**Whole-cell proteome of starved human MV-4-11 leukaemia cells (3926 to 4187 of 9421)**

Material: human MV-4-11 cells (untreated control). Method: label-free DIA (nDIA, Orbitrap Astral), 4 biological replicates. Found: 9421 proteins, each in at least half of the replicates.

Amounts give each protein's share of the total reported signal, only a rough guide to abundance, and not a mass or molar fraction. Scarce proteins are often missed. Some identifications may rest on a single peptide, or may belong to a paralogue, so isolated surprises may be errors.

| gene | accession | share (ppm) |
| --- | --- | --- |
| GTF2E1 | P29083 | 31 |
| YTHDC1 | Q96MU7 | 31 |
| FHIP2A | Q5W0V3 | 31 |
| PHF2 | O75151 | 31 |
| SLC30A1 | Q9Y6M5 | 31 |
| NT5C3A | Q9H0P0 | 31 |
| ERC1 | Q8IUD2 | 31 |
| GPATCH4 | Q5T3I0 | 31 |
| CARNMT1 | Q8N4J0 | 31 |
| CRYBG1 | Q9Y4K1 | 31 |
| STARD7 | Q9NQZ5 | 31 |
| ERBIN | Q96RT1 | 31 |
| AKAP17A | Q02040 | 31 |
| CHCHD4 | Q8N4Q1 | 31 |
| PRCP | P42785 | 31 |
| ABCC4 | O15439 | 31 |
| ABI1 | Q8IZP0 | 31 |
| PIGK | Q92643 | 31 |
| STX5 | Q13190 | 31 |
| HMG20A | Q9NP66 | 31 |
| SYNRG | Q9UMZ2 | 31 |
| SFXN2 | Q96NB2 | 31 |
| SCRN3 | Q0VDG4 | 31 |
| XRN1 | Q8IZH2 | 31 |
| OTUD4 | Q01804 | 31 |
| ARIH1 | Q9Y4X5 | 31 |
| SLC4A2 | P04920 | 31 |
| DNAJB12 | Q9NXW2 | 31 |
| DHRS7B | Q6IAN0 | 31 |
| CHD1 | O14646 | 31 |
| PRKCB | P05771 | 31 |
| GDAP2 | Q9NXN4 | 31 |
| MTR | Q99707 | 31 |
| RPS6KA2 | Q15349 | 31 |
| MTMR14 | Q8NCE2 | 31 |
| AAR2 | Q9Y312 | 31 |
| JAGN1 | Q8N5M9 | 31 |
| FADS1 | O60427 | 31 |
| DCUN1D5 | Q9BTE7 | 31 |
| COQ6 | Q9Y2Z9 | 31 |
| B3GALT6 | Q96L58 | 31 |
| RABIF | P47224 | 31 |
| EFR3A | Q14156 | 31 |
| RBBP9 | O75884 | 31 |
| PTGFRN | Q9P2B2 | 31 |
| CASP8 | Q14790 | 31 |
| FDX1 | P10109 | 31 |
| MT-ND4 | P03905 | 31 |
| AKAP8L | Q9ULX6 | 31 |
| ATP6V0A2 | Q9Y487 | 31 |
| LAPTM5 | Q13571 | 31 |
| PRKAB1 | Q9Y478 | 31 |
| BCL7B | Q9BQE9 | 31 |
| PPP2R2D | Q66LE6 | 31 |
| MED14 | O60244 | 31 |
| DHX57 | Q6P158 | 31 |
| TRMT61A | Q96FX7 | 31 |
| MGA | Q8IWI9 | 30 |
| BAG1 | Q99933 | 30 |
| TDRD7 | Q8NHU6 | 30 |
| TUBGCP4 | Q9UGJ1 | 30 |
| TRAPPC12 | Q8WVT3 | 30 |
| ANAPC2 | Q9UJX6 | 30 |
| UQCC2 | Q9BRT2 | 30 |
| KIF4A | O95239 | 30 |
| KIF13B | Q9NQT8 | 30 |
| VPS39 | Q96JC1 | 30 |
| METTL16 | Q86W50 | 30 |
| HLA-DRA | P01903 | 30 |
| DEF6 | Q9H4E7 | 30 |
| AKT2 | P31751 | 30 |
| MDP1 | Q86V88 | 30 |
| MARS2 | Q96GW9 | 30 |
| HGSNAT | Q68CP4 | 30 |
| BLOC1S2 | Q6QNY1 | 30 |
| VPS26C | O14972 | 30 |
| UBE2Z | Q9H832 | 30 |
| YPEL5 | P62699 | 30 |
| ICAM1 | P05362 | 30 |
| DOCK11 | Q5JSL3 | 30 |
| BOD1L1 | Q8NFC6 | 30 |
| MOB2 | Q70IA6 | 30 |
| LRBA | P50851 | 30 |
| RAB24 | Q969Q5 | 30 |
| TIMM10 | P62072 | 30 |
| GABARAPL2 | P60520 | 30 |
| TRAF6 | Q9Y4K3 | 30 |
| KBTBD11 | O94819 | 30 |
| ACSS2 | Q9NR19 | 30 |
| PHYH | O14832 | 30 |
| BCL10 | O95999 | 30 |
| TRIAP1 | O43715 | 30 |
| SPG7 | Q9UQ90 | 30 |
| CRAT | P43155 | 30 |
| SETD7 | Q8WTS6 | 30 |
| PIP4K2B | P78356 | 30 |
| ZNHIT2 | Q9UHR6 | 30 |
| C11orf98 | E9PRG8 | 30 |
| COG4 | Q9H9E3 | 30 |
| MT-ND5 | P03915 | 30 |
| MYO9B | Q13459 | 30 |
| ICOSLG | O75144 | 30 |
| MMS22L | Q6ZRQ5 | 30 |
| MRFAP1 | Q9Y605 | 30 |
| FAM133A | Q8N9E0 | 30 |
| TSSC4 | Q9Y5U2 | 30 |
| ABHD16A | O95870 | 30 |
| TTC28 | Q96AY4 | 30 |
| SPTY2D1 | Q68D10 | 30 |
| YIF1A | O95070 | 29 |
| SPAST | Q9UBP0 | 29 |
| ACTR10 | Q9NZ32 | 29 |
| NCBP3 | Q53F19 | 29 |
| SYF2 | O95926 | 29 |
| RANBP10 | Q6VN20 | 29 |
| UTP14C | Q5TAP6 | 29 |
| COA7 | Q96BR5 | 29 |
| PPP2R1B | P30154 | 29 |
| LGALS8 | O00214 | 29 |
| USE1 | Q9NZ43 | 29 |
| GNL3L | Q9NVN8 | 29 |
| YJU2 | Q9BW85 | 29 |
| CSNK1E | P49674 | 29 |
| GCSH | P23434 | 29 |
| ATP2A3 | Q93084 | 29 |
| NAXD | Q8IW45 | 29 |
| ICMT | O60725 | 29 |
| ATP6V1D | Q9Y5K8 | 29 |
| TTI1 | O43156 | 29 |
| MANBA | O00462 | 29 |
| THG1L | Q9NWX6 | 29 |
| LAGE3 | Q14657 | 29 |
| TLR3 | O15455 | 29 |
| FIBP | O43427 | 29 |
| ANKZF1 | Q9H8Y5 | 29 |
| OS9 | Q13438 | 29 |
| MZT1 | Q08AG7 | 29 |
| SSU72 | Q9NP77 | 29 |
| SRC | P12931 | 29 |
| ARID1B | Q8NFD5 | 29 |
| PODXL | O00592 | 29 |
| BABAM1 | Q9NWV8 | 29 |
| MSRA | Q9UJ68 | 29 |
| ABRAXAS2 | Q15018 | 29 |
| SLC38A5 | Q8WUX1 | 29 |
| GOLGA7 | Q7Z5G4 | 29 |
| SAP130 | Q9H0E3 | 29 |
| CDK8 | P49336 | 29 |
| PTEN | P60484 | 29 |
| UBA7 | P41226 | 29 |
| DST | Q03001 | 29 |
| ABCC3 | O15438 | 29 |
| OARD1 | Q9Y530 | 29 |
| KMT2B | Q9UMN6 | 29 |
| ZMIZ2 | Q8NF64 | 29 |
| ASCC1 | Q8N9N2 | 29 |
| SOAT1 | P35610 | 29 |
| HPF1 | Q9NWY4 | 29 |
| GDAP1 | Q8TB36 | 29 |
| VAMP2 | P63027 | 29 |
| INTS2 | Q9H0H0 | 29 |
| SPC25 | Q9HBM1 | 29 |
| PIP4K2A | P48426 | 29 |
| TGFBRAP1 | Q8WUH2 | 29 |
| NGLY1 | Q96IV0 | 29 |
| TTI2 | Q6NXR4 | 29 |
| FAM168B | A1KXE4 | 29 |
| ORC4 | O43929 | 29 |
| LRWD1 | Q9UFC0 | 29 |
| TAF2 | Q6P1X5 | 29 |
| FBXL20 | Q96IG2 | 29 |
| CHEK1 | O14757 | 29 |
| MED13L | Q71F56 | 29 |
| RANBP6 | O60518 | 29 |
| ACSF2 | Q96CM8 | 29 |
| LAMP5 | Q9UJQ1 | 29 |
| CYTH2 | Q99418 | 29 |
| ANKRD27 | Q96NW4 | 29 |
| PPP6R2 | O75170 | 29 |
| THRA | P10827 | 29 |
| MAEA | Q7L5Y9 | 29 |
| AKAP1 | Q92667 | 28 |
| ZNG1A | Q9BRT8 | 28 |
| C9orf78 | Q9NZ63 | 28 |
| ORC5 | O43913 | 28 |
| MRM1 | Q6IN84 | 28 |
| DOP1B | Q9Y3R5 | 28 |
| PUDP | Q08623 | 28 |
| IRF2BPL | Q9H1B7 | 28 |
| ANLN | Q9NQW6 | 28 |
| FECH | P22830 | 28 |
| RXRB | P28702 | 28 |
| LRRFIP2 | Q9Y608 | 28 |
| ORC2 | Q13416 | 28 |
| UBAP2 | Q5T6F2 | 28 |
| MFN1 | Q8IWA4 | 28 |
| TAF9 | Q16594 | 28 |
| ZNHIT6 | Q9NWK9 | 28 |
| MED10 | Q9BTT4 | 28 |
| PLEKHA2 | Q9HB19 | 28 |
| MARK2 | Q7KZI7 | 28 |
| SHKBP1 | Q8TBC3 | 28 |
| KAT8 | Q9H7Z6 | 28 |
| OSBPL11 | Q9BXB4 | 28 |
| SCARB2 | Q14108 | 28 |
| MYO5A | Q9Y4I1 | 28 |
| SPPL2A | Q8TCT8 | 28 |
| RPS6KB2 | Q9UBS0 | 28 |
| BRAP | Q7Z569 | 28 |
| MRPS24 | Q96EL2 | 28 |
| LMAN2L | Q9H0V9 | 28 |
| RNF113B | Q8IZP6 | 28 |
| PEX16 | Q9Y5Y5 | 28 |
| GOLGA3 | Q08378 | 28 |
| FNTB | P49356 | 28 |
| PLEKHO2 | Q8TD55 | 28 |
| POU2F1 | P14859 | 28 |
| RIC8B | Q9NVN3 | 28 |
| INTS10 | Q9NVR2 | 28 |
| GLE1 | Q53GS7 | 28 |
| ALKBH5 | Q6P6C2 | 28 |
| LPXN | O60711 | 28 |
| THNSL1 | Q8IYQ7 | 28 |
| TOX4 | O94842 | 28 |
| POLG2 | Q9UHN1 | 28 |
| KTI12 | Q96EK9 | 28 |
| DDX28 | Q9NUL7 | 28 |
| SLC30A9 | Q6PML9 | 28 |
| UXT | Q9UBK9 | 28 |
| MT-ATP8 | P03928 | 28 |
| TAMM41 | Q96BW9 | 28 |
| RASSF2 | P50749 | 28 |
| ASAP1 | Q9ULH1 | 28 |
| ATXN7L3B | Q96GX2 | 28 |
| NEU1 | Q99519 | 28 |
| PALS2 | Q9NZW5 | 28 |
| KIAA2013 | Q8IYS2 | 28 |
| FRAS1 | Q86XX4 | 28 |
| TMEM201 | Q5SNT2 | 28 |
| ANO6 | Q4KMQ2 | 28 |
| NDUFAF1 | Q9Y375 | 27 |
| EP400 | Q96L91 | 27 |
| DCAF1 | Q9Y4B6 | 27 |
| HERC2 | O95714 | 27 |
| DAG1 | Q14118 | 27 |
| AGPAT2 | O15120 | 27 |
| INPP5K | Q9BT40 | 27 |
| RFTN1 | Q14699 | 27 |
| SATB1 | Q01826 | 27 |
| CHEK2 | O96017 | 27 |
| EHBP1L1 | Q8N3D4 | 27 |
| MEN1 | O00255 | 27 |
| CBX4 | O00257 | 27 |
| C6orf47 | O95873 | 27 |
| RRP8 | O43159 | 27 |
| NGDN | Q8NEJ9 | 27 |
| TBC1D1 | Q86TI0 | 27 |
| SS18 | Q15532 | 27 |
| POLR3C | Q9BUI4 | 27 |
| YIPF5 | Q969M3 | 27 |
| RAMACL | A0A3B3IU46 | 27 |
| CASP2 | P42575 | 27 |